Title: PAK2 – non-specific serine/threonine protein kinase in Equus caballus

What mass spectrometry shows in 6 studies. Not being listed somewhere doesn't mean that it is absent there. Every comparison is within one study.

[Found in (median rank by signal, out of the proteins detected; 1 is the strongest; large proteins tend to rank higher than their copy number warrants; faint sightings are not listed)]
  myofibroblasts	#320 of 3200 (1 study)
  uterine fluid	#140 of 360 (1 study)
  superficial digital flexor tendon	#820 of 4600 (1 study)
  common digital extensor tendon	#860 of 3800 (1 study)
  deep digital flexor tendon	#970 of 3900 (1 study)
  right atrium	#1200 of 4800 (1 study)
  endometrium	#810 of 2000 (1 study)
  left atrium	#1200 of 4500 (1 study)
  right ventricle	#1200 of 4600 (1 study)
  left ventricle	#1200 of 4500 (1 study)
  articular cartilage	#1700 of 3000 (1 study)